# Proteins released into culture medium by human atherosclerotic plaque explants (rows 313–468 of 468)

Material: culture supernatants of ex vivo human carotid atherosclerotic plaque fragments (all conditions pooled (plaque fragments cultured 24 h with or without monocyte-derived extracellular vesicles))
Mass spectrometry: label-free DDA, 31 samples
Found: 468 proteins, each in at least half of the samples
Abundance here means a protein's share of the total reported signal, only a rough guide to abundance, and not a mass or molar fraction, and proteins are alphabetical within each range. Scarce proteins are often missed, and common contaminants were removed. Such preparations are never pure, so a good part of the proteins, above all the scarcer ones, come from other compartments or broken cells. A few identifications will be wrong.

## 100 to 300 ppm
{"symbol": "ARHGDIB", "protein_name": "Rho GDP-dissociation inhibitor 2"}
{"symbol": "ATP6V1A", "protein_name": "V-type proton ATPase catalytic subunit A"}
{"symbol": "BCAM", "protein_name": "Basal cell adhesion molecule"}
{"symbol": "COL1A2", "protein_name": "Collagen alpha-2(I) chain"}
{"symbol": "COL6A2", "protein_name": "Collagen alpha-2(VI) chain"}
{"symbol": "CPB2", "protein_name": "Carboxypeptidase B2"}
{"symbol": "CTSZ", "protein_name": "Cathepsin Z"}
{"symbol": "EHD2", "protein_name": "EH domain-containing protein 2"}
{"symbol": "RAB1A", "protein_name": "Ras-related protein Rab-1A"}
{"symbol": "RPS12", "protein_name": "Small ribosomal subunit protein eS12"}
{"symbol": "SH3BGRL3", "protein_name": "SH3 domain-binding glutamic acid-rich-like protein 3"}
{"symbol": "TXNDC5", "protein_name": "Thioredoxin domain-containing protein 5"}
{"symbol": "YWHAQ", "protein_name": "14-3-3 protein theta"}

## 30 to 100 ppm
{"gene": "ADIRF", "name": "Adipogenesis regulatory factor"}
{"gene": "AFM", "name": "Afamin"}
{"gene": "ALDH1A1", "name": "Aldehyde dehydrogenase 1A1"}
{"gene": "ALDOC", "name": "Fructose-bisphosphate aldolase C"}
{"gene": "ANXA6", "name": "Annexin A6"}
{"gene": "AP2B1", "name": "AP-2 complex subunit beta"}
{"gene": "APOL1", "name": "Apolipoprotein L1"}
{"gene": "ARHGAP1", "name": "Rho GTPase-activating protein 1"}
{"gene": "ARPC5", "name": "Actin-related protein 2/3 complex subunit 5"}
{"gene": "ASAH1", "name": "Acid ceramidase"}
{"gene": "ATP5F1A", "name": "ATP synthase F(1) complex subunit alpha, mitochondrial"}
{"gene": "ATP6V1B2", "name": "V-type proton ATPase subunit B, brain isoform"}
{"gene": "AZGP1", "name": "Zinc-alpha-2-glycoprotein"}
{"gene": "BLVRB", "name": "Flavin reductase (NADPH)"}
{"gene": "CA2", "name": "Carbonic anhydrase 2"}
{"gene": "CAPN1", "name": "Calpain-1 catalytic subunit"}
{"gene": "CAPNS1", "name": "Calpain small subunit 1"}
{"gene": "CAPZA1", "name": "F-actin-capping protein subunit alpha-1"}
{"gene": "CAPZA2", "name": "F-actin-capping protein subunit alpha-2"}
{"gene": "CAT", "name": "Catalase"}
{"gene": "CAVIN3", "name": "Caveolae-associated protein 3"}
{"gene": "CCDC80", "name": "Coiled-coil domain-containing protein 80"}
{"gene": "CD14", "name": "Monocyte differentiation antigen CD14"}
{"gene": "CD163", "name": "Scavenger receptor cysteine-rich type 1 protein M130"}
{"gene": "CD44", "name": "CD44 antigen"}
{"gene": "CDC42", "name": "Cell division control protein 42 homolog"}
{"gene": "CFI", "name": "Complement factor I"}
{"gene": "CLEC11A", "name": "C-type lectin domain family 11 member A"}
{"gene": "CLIC1", "name": "Chloride intracellular channel protein 1"}
{"gene": "CLTA", "name": "Clathrin light chain A"}
{"gene": "CNN2", "name": "Calponin-2"}
{"gene": "COL4A2", "name": "Collagen alpha-2(IV) chain"}
{"gene": "CORO1A", "name": "Coronin-1A"}
{"gene": "CPS1", "name": "Carbamoyl-phosphate synthase [ammonia], mitochondrial"}
{"gene": "CRTAC1", "name": "Cartilage acidic protein 1"}
{"gene": "CRYAB", "name": "Alpha-crystallin B chain"}
{"gene": "CTTN", "name": "Src substrate cortactin"}
{"gene": "CYCS", "name": "Cytochrome c"}
{"gene": "DCTN2", "name": "Dynactin subunit 2"}
{"gene": "DYNC1H1", "name": "Cytoplasmic dynein 1 heavy chain 1"}
{"gene": "DYNLL1", "name": "Dynein light chain 1, cytoplasmic"}
{"gene": "ECM1", "name": "Extracellular matrix protein 1"}
{"gene": "EEF1D", "name": "Elongation factor 1-delta"}
{"gene": "EFEMP2", "name": "EGF-containing fibulin-like extracellular matrix protein 2"}
{"gene": "EIF4A1", "name": "Eukaryotic initiation factor 4A-I"}
{"gene": "EIF5A/EIF5A2/EIF5AL1", "name": "Eukaryotic translation initiation factor 5A-1"}
{"gene": "EMILIN1", "name": "EMILIN-1"}
{"gene": "F12", "name": "Coagulation factor XII"}
{"gene": "FERMT2", "name": "Fermitin family homolog 2"}
{"gene": "GLUL", "name": "Glutamine synthetase"}
{"gene": "GNB1", "name": "Guanine nucleotide-binding protein G(I)/G(S)/G(T) subunit beta-1"}
{"gene": "GRB2", "name": "Growth factor receptor-bound protein 2"}
{"gene": "GSTO1", "name": "Glutathione S-transferase omega-1"}
{"gene": "HNRNPC", "name": "Heterogeneous nuclear ribonucleoproteins C1/C2"}
{"gene": "HNRNPD", "name": "Heterogeneous nuclear ribonucleoprotein D0"}
{"gene": "HNRNPH1", "name": "Heterogeneous nuclear ribonucleoprotein H"}
{"gene": "HNRNPU", "name": "Heterogeneous nuclear ribonucleoprotein U"}
{"gene": "HSPB6", "name": "Heat shock protein beta-6"}
{"gene": "HSPE1", "name": "10 kDa heat shock protein, mitochondrial"}
{"gene": "IDH1", "name": "Isocitrate dehydrogenase [NADP] cytoplasmic"}
{"gene": "IGFALS", "name": "Insulin-like growth factor-binding protein complex acid labile subunit"}
{"gene": "IGHA2", "name": "Immunoglobulin heavy constant alpha 2 (A2m marker)"}
{"gene": "IGHV3-43D/IGHV3-9", "name": "Immunoglobulin heavy variable 3-43D"}
{"gene": "IGKV1-5", "name": "Immunoglobulin kappa variable 1-5"}
{"gene": "IGLC7", "name": "Immunoglobulin lambda constant 7"}
{"gene": "IGLV1-51", "name": "Immunoglobulin lambda variable 1-51"}
{"gene": "IGLV3-10", "name": "Immunoglobulin lambda variable 3-10"}
{"gene": "IGLV3-19", "name": "Immunoglobulin lambda variable 3-19"}
{"gene": "ILK", "name": "Scaffold protein ILK"}
{"gene": "KCTD12", "name": "BTB/POZ domain-containing protein KCTD12"}
{"gene": "KLKB1", "name": "Plasma kallikrein"}
{"gene": "KRT8", "name": "Keratin, type II cytoskeletal 8"}
{"gene": "LAP3", "name": "Cytosol aminopeptidase"}
{"gene": "LMOD1", "name": "Leiomodin-1"}
{"gene": "LRP1", "name": "Prolow-density lipoprotein receptor-related protein 1"}
{"gene": "LTBP4", "name": "Latent-transforming growth factor beta-binding protein 4"}
{"gene": "MAP1B", "name": "Microtubule-associated protein 1B"}
{"gene": "MAP4", "name": "Microtubule-associated protein 4"}
{"gene": "MCAM", "name": "Cell surface glycoprotein MUC18"}
{"gene": "MDH2", "name": "Malate dehydrogenase, mitochondrial"}
{"gene": "MMP2", "name": "72 kDa type IV collagenase"}
{"gene": "MST1", "name": "Hepatocyte growth factor-like protein"}
{"gene": "MYLK", "name": "Myosin light chain kinase, smooth muscle"}
{"gene": "MYO1C", "name": "Unconventional myosin-Ic"}
{"gene": "NCL", "name": "Nucleolin"}
{"gene": "NEXN", "name": "Nexilin"}
{"gene": "NIBAN1", "name": "Protein Niban 1"}
{"gene": "NPM1", "name": "Nucleophosmin"}
{"gene": "OMD", "name": "Osteomodulin"}
{"gene": "ORM2", "name": "Alpha-1-acid glycoprotein 2"}
{"gene": "PARK7", "name": "Parkinson disease protein 7"}
{"gene": "PARVA", "name": "Alpha-parvin"}
{"gene": "PCBP1", "name": "Poly(rC)-binding protein 1"}
{"gene": "PDIA6", "name": "Protein disulfide-isomerase A6"}
{"gene": "PDLIM4", "name": "PDZ and LIM domain protein 4"}
{"gene": "PLIN3", "name": "Perilipin-3"}
{"gene": "PLTP", "name": "Phospholipid transfer protein"}
{"gene": "PLXDC2", "name": "Plexin domain-containing protein 2"}
{"gene": "PPP1CB", "name": "Serine/threonine-protein phosphatase PP1-beta catalytic subunit"}
{"gene": "PSMA3", "name": "Proteasome subunit alpha type-3"}
{"gene": "PSMA6", "name": "Proteasome subunit alpha type-6"}
{"gene": "PSMA7", "name": "Proteasome subunit alpha type-7"}
{"gene": "PSME1", "name": "Proteasome activator complex subunit 1"}
{"gene": "PYGL", "name": "Glycogen phosphorylase, liver form"}
{"gene": "RAP1B/RAP1A/RAP1BL", "name": "Ras-related protein Rap-1b"}
{"gene": "REEP5", "name": "Receptor expression-enhancing protein 5"}
{"gene": "RHOA/RHOC", "name": "Transforming protein RhoA"}
{"gene": "RPL10A", "name": "Large ribosomal subunit protein uL1"}
{"gene": "RPLP2", "name": "Large ribosomal subunit protein P2"}
{"gene": "RPSA", "name": "Small ribosomal subunit protein uS2"}
{"gene": "SAA4", "name": "Serum amyloid A-4 protein"}
{"gene": "SEPTIN11", "name": "Septin-11"}
{"gene": "SORBS3", "name": "Vinexin"}
{"gene": "SRI", "name": "Sorcin"}
{"gene": "STAB1", "name": "Stabilin-1"}
{"gene": "SYNPO2", "name": "Synaptopodin 2"}
{"gene": "TALDO1", "name": "Transaldolase"}
{"gene": "TGFB1I1", "name": "Transforming growth factor beta-1-induced transcript 1 protein"}
{"gene": "TINAGL1", "name": "Tubulointerstitial nephritis antigen-like"}
{"gene": "TPT1", "name": "Translationally-controlled tumor protein"}
{"gene": "TWF2", "name": "Twinfilin-2"}
{"gene": "UBA1", "name": "Ubiquitin-like modifier-activating enzyme 1"}
{"gene": "VASP", "name": "Vasodilator-stimulated phosphoprotein"}
{"gene": "YWHAH", "name": "14-3-3 protein eta"}

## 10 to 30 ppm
{"symbol": "AP2A1", "name": "AP-2 complex subunit alpha-1"}
{"symbol": "ATP1A3", "name": "Sodium/potassium-transporting ATPase subunit alpha-3"}
{"symbol": "ENO2", "name": "Gamma-enolase"}
{"symbol": "FLNC", "name": "Filamin-C"}
{"symbol": "G6PD", "name": "Glucose-6-phosphate 1-dehydrogenase"}
{"symbol": "HCLS1", "name": "Hematopoietic lineage cell-specific protein"}
{"symbol": "KRT18", "name": "Keratin, type I cytoskeletal 18"}
{"symbol": "KTN1", "name": "Kinectin"}
{"symbol": "LAMA4", "name": "Laminin subunit alpha-4"}
{"symbol": "MAPK1", "name": "Mitogen-activated protein kinase 1"}
{"symbol": "PABPC1/PABPC3", "name": "Polyadenylate-binding protein 1"}
{"symbol": "PICALM", "name": "Phosphatidylinositol-binding clathrin assembly protein"}
{"symbol": "PSMB4", "name": "Proteasome subunit beta type-4"}
{"symbol": "SERPINA5", "name": "Plasma serine protease inhibitor"}
{"symbol": "SND1", "name": "Staphylococcal nuclease domain-containing protein 1"}
{"symbol": "SPARCL1", "name": "SPARC-like protein 1"}
{"symbol": "STIP1", "name": "Stress-induced-phosphoprotein 1"}
{"symbol": "TES", "name": "Testin"}
{"symbol": "XRCC6", "name": "X-ray repair cross-complementing protein 6"}